## Solanidine

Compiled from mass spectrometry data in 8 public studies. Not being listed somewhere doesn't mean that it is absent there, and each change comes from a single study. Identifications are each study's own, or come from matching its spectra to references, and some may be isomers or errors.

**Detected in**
- feces (Homo sapiens); 4 studies
- blood plasma (Homo sapiens); 2 studies
- cecal contents (Mus musculus); 1 study
- feces (microbial community with Homo sapiens); 1 study

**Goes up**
- restraint stress (collected immediately) vs naive, in caecal contents of adult male conventional C57BL/6J mice: 1.8x (n=7)
- week 4 vs week 1 after diagnosis, in stool of people with primary Clostridioides difficile infection: 4.7x (n=36)
- age 24 months vs birth, in feces of infants and young children: 53x (n=40)

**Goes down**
- age 2 months vs birth, in feces of infants and young children: 36x (n=40)
- age 6 months vs birth, in feces of infants and young children: 6.5x (n=40)